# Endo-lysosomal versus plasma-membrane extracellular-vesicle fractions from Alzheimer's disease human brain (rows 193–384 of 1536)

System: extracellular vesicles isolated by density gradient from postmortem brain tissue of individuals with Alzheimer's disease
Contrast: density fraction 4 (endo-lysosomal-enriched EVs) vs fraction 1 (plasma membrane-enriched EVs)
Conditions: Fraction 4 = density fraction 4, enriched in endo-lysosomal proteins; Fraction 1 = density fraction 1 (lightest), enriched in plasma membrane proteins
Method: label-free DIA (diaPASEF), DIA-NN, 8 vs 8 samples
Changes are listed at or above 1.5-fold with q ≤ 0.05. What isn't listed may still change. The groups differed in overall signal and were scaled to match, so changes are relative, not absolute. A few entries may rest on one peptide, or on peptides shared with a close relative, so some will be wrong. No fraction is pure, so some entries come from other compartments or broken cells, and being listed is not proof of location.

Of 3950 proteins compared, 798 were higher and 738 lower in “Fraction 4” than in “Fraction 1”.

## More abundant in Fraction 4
{"symbol": "VDAC2", "fold": "3.9×", "same direction in": "8/8"}
{"symbol": "TOR1AIP2", "fold": "3.8×", "same direction in": "2/2"}
{"symbol": "UBE2L6", "fold": "3.8×", "same direction in": "4/5"}
{"symbol": "KCND2", "fold": "3.8×", "same direction in": "2/2"}
{"symbol": "GPR143", "fold": "3.8×", "same direction in": "5/5"}
{"symbol": "SLC25A22", "fold": "3.8×", "same direction in": "8/8"}
{"symbol": "ATP5ME", "fold": "3.8×", "same direction in": "8/8"}
{"symbol": "MTCH1", "fold": "3.8×", "same direction in": "6/7"}
{"symbol": "PPM1E", "fold": "3.8×", "same direction in": "7/7"}
{"symbol": "ITPR1", "fold": "3.8×", "same direction in": "5/5"}
{"symbol": "MAP2K4", "fold": "3.7×", "same direction in": "7/8"}
{"symbol": "ATP5MJ", "fold": "3.7×", "same direction in": "2/2"}
{"symbol": "GAD2", "fold": "3.7×", "same direction in": "8/8"}
{"symbol": "BRSK1", "fold": "3.7×", "same direction in": "4/5"}
{"symbol": "RELCH", "fold": "3.7×", "same direction in": "7/8"}
{"symbol": "ATL1", "fold": "3.7×", "same direction in": "8/8"}
{"symbol": "FUNDC2", "fold": "3.7×", "same direction in": "3/3"}
{"symbol": "TNS2/TNS3/TNS1", "fold": "3.7×", "same direction in": "6/6"}
{"symbol": "VPS50", "fold": "3.7×", "same direction in": "5/5"}
{"symbol": "CKB", "fold": "3.7×", "same direction in": "7/8"}
{"symbol": "MGST1", "fold": "3.7×", "same direction in": "8/8"}
{"symbol": "CNOT3", "fold": "3.7×", "same direction in": "7/7"}
{"symbol": "STT3B", "fold": "3.6×", "same direction in": "8/8"}
{"symbol": "EPHB2/EPHA7", "fold": "3.6×", "same direction in": "7/7"}
{"symbol": "PHYHIP", "fold": "3.6×", "same direction in": "7/7"}
{"symbol": "WDR47", "fold": "3.6×", "same direction in": "5/5"}
{"symbol": "MPP1", "fold": "3.6×", "same direction in": "3/3"}
{"symbol": "RCN2", "fold": "3.6×", "same direction in": "8/8"}
{"symbol": "MARCHF5", "fold": "3.6×", "same direction in": "6/6"}
{"symbol": "DNM3", "fold": "3.6×", "same direction in": "8/8"}
{"symbol": "SLC25A18/SLC25A22", "fold": "3.6×", "same direction in": "8/8"}
{"symbol": "RAB39B", "fold": "3.6×", "same direction in": "7/7"}
{"symbol": "SBF1", "fold": "3.6×", "same direction in": "8/8"}
{"symbol": "SRR", "fold": "3.5×", "same direction in": "6/7"}
{"symbol": "ATP13A2", "fold": "3.5×", "same direction in": "3/3"}
{"symbol": "GJB6", "fold": "3.5×", "same direction in": "8/8"}
{"symbol": "MAP2K2/MAP2K1", "fold": "3.5×", "same direction in": "7/8"}
{"symbol": "FITM2", "fold": "3.5×", "same direction in": "3/3"}
{"symbol": "CHID1", "fold": "3.5×", "same direction in": "8/8"}
{"symbol": "GET1", "fold": "3.5×", "same direction in": "3/3"}
{"symbol": "VPS51", "fold": "3.5×", "same direction in": "7/7"}
{"symbol": "CDS2", "fold": "3.5×", "same direction in": "8/8"}
{"symbol": "SNPH", "fold": "3.5×", "same direction in": "6/6"}
{"symbol": "XPO1", "fold": "3.5×", "same direction in": "8/8"}
{"symbol": "HMOX2", "fold": "3.5×", "same direction in": "7/7"}
{"symbol": "PEX11B", "fold": "3.4×", "same direction in": "6/6"}
{"symbol": "SLC14A1", "fold": "3.4×", "same direction in": "8/8"}
{"symbol": "PRKCB/PRKCA", "fold": "3.4×", "same direction in": "8/8"}
{"symbol": "VDAC1", "fold": "3.4×", "same direction in": "8/8"}
{"symbol": "WDR37", "fold": "3.4×", "same direction in": "8/8"}
{"symbol": "TOR1AIP1", "fold": "3.4×", "same direction in": "5/5"}
{"symbol": "VAC14", "fold": "3.4×", "same direction in": "2/2"}
{"symbol": "EHD4/EHD3", "fold": "3.4×", "same direction in": "6/7"}
{"symbol": "PDE2A", "fold": "3.4×", "same direction in": "8/8"}
{"symbol": "UBXN6", "fold": "3.4×", "same direction in": "7/7"}
{"symbol": "ADGB", "fold": "3.4×", "same direction in": "2/2"}
{"symbol": "STARD3NL", "fold": "3.4×", "same direction in": "4/4"}
{"symbol": "TMEM245", "fold": "3.4×", "same direction in": "7/7"}
{"symbol": "USP5", "fold": "3.4×", "same direction in": "8/8"}
{"symbol": "MT-ATP6", "fold": "3.3×", "same direction in": "8/8"}
{"symbol": "DMXL2", "fold": "3.3×", "same direction in": "8/8"}
{"symbol": "TJP2", "fold": "3.3×", "same direction in": "8/8"}
{"symbol": "PPME1", "fold": "3.3×", "same direction in": "7/8"}
{"symbol": "ARL6IP5", "fold": "3.3×", "same direction in": "7/8"}
{"symbol": "MEST", "fold": "3.3×", "same direction in": "5/5"}
{"symbol": "SLC9A9", "fold": "3.3×", "same direction in": "5/5"}
{"symbol": "PPP2R5C", "fold": "3.3×", "same direction in": "6/6"}
{"symbol": "EFR3A/EFR3B", "fold": "3.3×", "same direction in": "8/8"}
{"symbol": "TSPAN3", "fold": "3.3×", "same direction in": "4/4"}
{"symbol": "SYNGR2", "fold": "3.3×", "same direction in": "6/6"}
{"symbol": "TRPM4", "fold": "3.3×", "same direction in": "3/3"}
{"symbol": "ARHGAP1", "fold": "3.3×", "same direction in": "8/8"}
{"symbol": "MTMR1", "fold": "3.3×", "same direction in": "6/6"}
{"symbol": "GDAP1L1", "fold": "3.2×", "same direction in": "5/5"}
{"symbol": "KIF1B/KIF1A", "fold": "3.2×", "same direction in": "4/4"}
{"symbol": "FKBP2", "fold": "3.2×", "same direction in": "8/8"}
{"symbol": "PFKP", "fold": "3.2×", "same direction in": "8/8"}
{"symbol": "RAB31", "fold": "3.2×", "same direction in": "8/8"}
{"symbol": "NDUFB3", "fold": "3.2×", "same direction in": "8/8"}
{"symbol": "GNAZ", "fold": "3.2×", "same direction in": "7/8"}
{"symbol": "TMEM120A", "fold": "3.2×", "same direction in": "6/6"}
{"symbol": "SEZ6L", "fold": "3.2×", "same direction in": "5/5"}
{"symbol": "RAB13", "fold": "3.2×", "same direction in": "2/2"}
{"symbol": "TBC1D10B", "fold": "3.2×", "same direction in": "5/6"}
{"symbol": "QKI", "fold": "3.2×", "same direction in": "3/3"}
{"symbol": "STK32C", "fold": "3.2×", "same direction in": "5/5"}
{"symbol": "RUFY3", "fold": "3.2×", "same direction in": "8/8"}
{"symbol": "UQCRC1", "fold": "3.2×", "same direction in": "8/8"}
{"symbol": "CNPY2", "fold": "3.2×", "same direction in": "8/8"}
{"symbol": "FAM171B", "fold": "3.1×", "same direction in": "8/8"}
{"symbol": "SCAMP4", "fold": "3.1×", "same direction in": "6/6"}
{"symbol": "ACSBG1", "fold": "3.1×", "same direction in": "5/5"}
{"symbol": "DTNA", "fold": "3.1×", "same direction in": "5/6"}
{"symbol": "MRC1", "fold": "3.1×", "same direction in": "3/3"}
{"symbol": "NDUFA13", "fold": "3.1×", "same direction in": "8/8"}
{"symbol": "PIP4K2B", "fold": "3.1×", "same direction in": "7/8"}

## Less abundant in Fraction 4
{"gene": "PTER", "fold": "2.7×", "same direction in": "6/6"}
{"gene": "GLTP", "fold": "2.7×", "same direction in": "8/8"}
{"gene": "KXD1", "fold": "2.7×", "same direction in": "6/6"}
{"gene": "UBE2V2", "fold": "2.7×", "same direction in": "8/8"}
{"gene": "GSTT2/GSTT2B", "fold": "2.7×", "same direction in": "5/5"}
{"gene": "TINAGL1", "fold": "2.7×", "same direction in": "7/7"}
{"gene": "RHCG", "fold": "2.7×", "same direction in": "7/7"}
{"gene": "LDHB", "fold": "2.7×", "same direction in": "8/8"}
{"gene": "NAXE", "fold": "2.7×", "same direction in": "8/8"}
{"gene": "INA", "fold": "2.7×", "same direction in": "8/8"}
{"gene": "ZBTB16", "fold": "2.7×", "same direction in": "7/7"}
{"gene": "NME1/NME2", "fold": "2.7×", "same direction in": "8/8"}
{"gene": "LYNX1", "fold": "2.7×", "same direction in": "8/8"}
{"gene": "HPRT1", "fold": "2.7×", "same direction in": "8/8"}
{"gene": "AKAP7", "fold": "2.7×", "same direction in": "6/6"}
{"gene": "NQO2", "fold": "2.7×", "same direction in": "8/8"}
{"gene": "KHSRP", "fold": "2.6×", "same direction in": "7/7"}
{"gene": "LGALS3", "fold": "2.6×", "same direction in": "8/8"}
{"gene": "CA2", "fold": "2.6×", "same direction in": "8/8"}
{"gene": "SNRPN", "fold": "2.6×", "same direction in": "7/8"}
{"gene": "SNCA/SNCB", "fold": "2.6×", "same direction in": "7/8"}
{"gene": "PLP1", "fold": "2.6×", "same direction in": "8/8"}
{"gene": "RAI14", "fold": "2.6×", "same direction in": "4/5"}
{"gene": "GLUD1", "fold": "2.6×", "same direction in": "8/8"}
{"gene": "TMPO", "fold": "2.6×", "same direction in": "6/6"}
{"gene": "SNRPD1", "fold": "2.6×", "same direction in": "8/8"}
{"gene": "IGSF21", "fold": "2.6×", "same direction in": "8/8"}
{"gene": "NMT1", "fold": "2.6×", "same direction in": "8/8"}
{"gene": "P0DOX7", "fold": "2.6×", "same direction in": "6/6"}
{"gene": "IDH1", "fold": "2.6×", "same direction in": "8/8"}
{"gene": "SOD1", "fold": "2.6×", "same direction in": "8/8"}
{"gene": "IGKV2-28/IGKV2D-29/IGKV2D-30/…", "fold": "2.6×", "same direction in": "5/6"}
{"gene": "COL6A3", "fold": "2.6×", "same direction in": "8/8"}
{"gene": "BACE1", "fold": "2.6×", "same direction in": "6/8"}
{"gene": "VSNL1", "fold": "2.6×", "same direction in": "8/8"}
{"gene": "CP", "fold": "2.6×", "same direction in": "8/8"}
{"gene": "FBLN1", "fold": "2.6×", "same direction in": "7/7"}
{"gene": "DBI", "fold": "2.6×", "same direction in": "8/8"}
{"gene": "DCHS2", "fold": "2.6×", "same direction in": "6/6"}
{"gene": "LDHAL6B", "fold": "2.6×", "same direction in": "7/7"}
{"gene": "HMGB2", "fold": "2.6×", "same direction in": "8/8"}
{"gene": "JCHAIN", "fold": "2.6×", "same direction in": "5/6"}
{"gene": "ACAT2", "fold": "2.6×", "same direction in": "7/8"}
{"gene": "KLK6", "fold": "2.6×", "same direction in": "6/7"}
{"gene": "ATOX1", "fold": "2.6×", "same direction in": "8/8"}
{"gene": "GAPDH", "fold": "2.6×", "same direction in": "8/8"}
{"gene": "DTD1", "fold": "2.6×", "same direction in": "8/8"}
{"gene": "ALB", "fold": "2.6×", "same direction in": "8/8"}
{"gene": "SNCB", "fold": "2.5×", "same direction in": "7/8"}
{"gene": "NCALD", "fold": "2.5×", "same direction in": "8/8"}
{"gene": "FRRS1L", "fold": "2.5×", "same direction in": "8/8"}
{"gene": "NEFM", "fold": "2.5×", "same direction in": "8/8"}
{"gene": "NEU3", "fold": "2.5×", "same direction in": "8/8"}
{"gene": "RBBP9", "fold": "2.5×", "same direction in": "8/8"}
{"gene": "CACNA2D3", "fold": "2.5×", "same direction in": "8/8"}
{"gene": "RHOC/RHOA", "fold": "2.5×", "same direction in": "8/8"}
{"gene": "CDH15", "fold": "2.5×", "same direction in": "4/4"}
{"gene": "RAC1", "fold": "2.5×", "same direction in": "8/8"}
{"gene": "HSPD1", "fold": "2.5×", "same direction in": "8/8"}
{"gene": "CPNE9/CPNE5", "fold": "2.5×", "same direction in": "8/8"}
{"gene": "GOT1", "fold": "2.5×", "same direction in": "8/8"}
{"gene": "ARPP19", "fold": "2.5×", "same direction in": "7/8"}
{"gene": "PPCDC", "fold": "2.5×", "same direction in": "4/4"}
{"gene": "HNMT", "fold": "2.5×", "same direction in": "5/6"}
{"gene": "HMGB1", "fold": "2.5×", "same direction in": "8/8"}
{"gene": "CYCS", "fold": "2.5×", "same direction in": "7/8"}
{"gene": "NMT2/NMT1", "fold": "2.5×", "same direction in": "8/8"}
{"gene": "GLO1", "fold": "2.5×", "same direction in": "8/8"}
{"gene": "PALM3", "fold": "2.5×", "same direction in": "7/7"}
{"gene": "ALDH1B1", "fold": "2.5×", "same direction in": "6/6"}
{"gene": "FGB", "fold": "2.5×", "same direction in": "8/8"}
{"gene": "PGM2", "fold": "2.5×", "same direction in": "8/8"}
{"gene": "CDC42", "fold": "2.5×", "same direction in": "8/8"}
{"gene": "HYI", "fold": "2.5×", "same direction in": "7/7"}
{"gene": "ADK", "fold": "2.4×", "same direction in": "8/8"}
{"gene": "ALDH4A1", "fold": "2.4×", "same direction in": "7/8"}
{"gene": "ANXA6", "fold": "2.4×", "same direction in": "8/8"}
{"gene": "ZDHHC5", "fold": "2.4×", "same direction in": "7/7"}
{"gene": "PEBP1", "fold": "2.4×", "same direction in": "8/8"}
{"gene": "LAP3", "fold": "2.4×", "same direction in": "7/8"}
{"gene": "ENO2", "fold": "2.4×", "same direction in": "8/8"}
{"gene": "SERPINB1", "fold": "2.4×", "same direction in": "8/8"}
{"gene": "TCEAL5/TCEAL3", "fold": "2.4×", "same direction in": "7/7"}
{"gene": "NCAM1", "fold": "2.4×", "same direction in": "8/8"}
{"gene": "KATNAL2", "fold": "2.4×", "same direction in": "7/7"}
{"gene": "ETFB", "fold": "2.4×", "same direction in": "8/8"}
{"gene": "PSPH", "fold": "2.4×", "same direction in": "6/6"}
{"gene": "A1BG", "fold": "2.4×", "same direction in": "6/6"}
{"gene": "PALM2AKAP2", "fold": "2.4×", "same direction in": "6/7"}
{"gene": "IGHG2/IGHG3", "fold": "2.4×", "same direction in": "8/8"}
{"gene": "DPYSL5", "fold": "2.4×", "same direction in": "8/8"}
{"gene": "ETFA", "fold": "2.4×", "same direction in": "8/8"}
{"gene": "MAP6", "fold": "2.4×", "same direction in": "8/8"}
{"gene": "NCS1", "fold": "2.4×", "same direction in": "8/8"}
{"gene": "MARCKSL1", "fold": "2.4×", "same direction in": "8/8"}
{"gene": "GNG2", "fold": "2.4×", "same direction in": "6/8"}